Schizosaccharomyces pombe rrp3 ATP-dependent rRNA helicase rrp3

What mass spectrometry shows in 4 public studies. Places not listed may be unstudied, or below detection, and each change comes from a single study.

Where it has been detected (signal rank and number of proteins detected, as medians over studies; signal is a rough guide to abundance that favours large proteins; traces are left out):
cultured cells — no. 1200 of 2400 (3 studies, 1100 to 1300)

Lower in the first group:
phosphate-free medium for 4 h vs before starvation [Schizosaccharomyces pombe whole-cell lysates]: 1.5-fold
phosphate-free medium for 8 h vs before starvation [Schizosaccharomyces pombe whole-cell lysates]: 2.1-fold
phosphate-free medium for 12 h vs before starvation [Schizosaccharomyces pombe whole-cell lysates]: 2.4-fold
phosphate-free medium for 24 h vs before starvation [Schizosaccharomyces pombe whole-cell lysates]: 2.5-fold